== Rattus norvegicus Mapk-regulated corepressor-interacting protein 1 (Mcrip1) ==

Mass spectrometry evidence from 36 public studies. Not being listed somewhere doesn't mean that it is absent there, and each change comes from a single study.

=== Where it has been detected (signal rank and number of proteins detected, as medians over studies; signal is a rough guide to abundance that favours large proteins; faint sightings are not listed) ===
INS-1 832/13 cells: #1200 of 3200 (1 study)
PC12 cells: #1200 of 2900 (2 studies, 1100 to 1300)
NR8383 cells: #830 of 1200 (1 study)
cerebellum molecular layer: #1800 of 5100 (1 study)
testis: #1500 of 2900 (3 studies, 1400 to 1800)
heart primordium: #2500 of 7200 (1 study)
cortical neurons: #2000 of 4700 (1 study)
cerebellar white matter: #2100 of 4900 (1 study)
RCS cells: #1800 of 3400 (1 study)
nucleus accumbens: #2200 of 4600 (1 study)
INS-1 cells: #2300 of 4600 (1 study)
heart: #2200 of 4100 (2 studies, 930 to 3500)
liver: #2500 of 4600 (3 studies, 1700 to 4600)
hippocampus: #2700 of 4800 (5 studies, 1900 to 2900)
kidney: #3400 of 7300 (3 studies, 3400 to 3800)
oligodendrocyte precursor cells: #2300 of 3400 (1 study)
cultured neuronal cells: #3200 of 6300 (1 study)
thymus: #2500 of 3800 (1 study)
lung: #3600 of 7600 (2 studies, 3000 to 4200)
atrial cardiomyocytes: #2700 of 4400 (1 study)
cardiomyocytes: #2800 of 4700 (2 studies, 2100 to 3500)
INS-1E cells: #4200 of 10000 (1 study)
primitive heart tube: #3600 of 7100 (1 study)
bone marrow mesenchymal stromal cells: #3600 of 7300 (1 study)
prostate: #2700 of 3900 (1 study)
medial prefrontal cortex: #2900 of 4500 (1 study)
frontal cortex: #3400 of 5800 (2 studies, 2400 to 4400)
trigeminal ganglion: #3200 of 4800 (1 study)
right atrium: #3900 of 5700 (1 study)

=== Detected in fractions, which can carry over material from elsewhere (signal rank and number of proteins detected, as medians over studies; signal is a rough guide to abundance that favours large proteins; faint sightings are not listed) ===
brain, synaptic vesicles: #700 of 3200 (1 study)
INS-1E cells, cytoplasm: #2000 of 6800 (1 study)

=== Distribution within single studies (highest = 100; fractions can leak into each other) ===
testis 100, lung 32, kidney 26
fractions of INS-1E cells: cytoplasm 100, whole 37, membranes 14, nucleus 4

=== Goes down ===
ATG5 knockout vs wild type [rat PC12 cells (total cell lysate)]: 1.8-fold (n=3)

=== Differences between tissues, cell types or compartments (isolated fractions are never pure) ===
cytoplasm vs total lysate [Rattus norvegicus INS-1E cells]: 2.2-fold higher (n=3)
membrane fraction vs total lysate [Rattus norvegicus INS-1E cells]: 2.5-fold lower (n=3)
nucleus vs total lysate [Rattus norvegicus INS-1E cells]: 7.3-fold lower (n=3)
testis vs liver, both fresh frozen [Rattus norvegicus]: quantified only in testis frozen (n=4)
testis vs kidney [Rattus norvegicus]: 3.9-fold higher (n=4)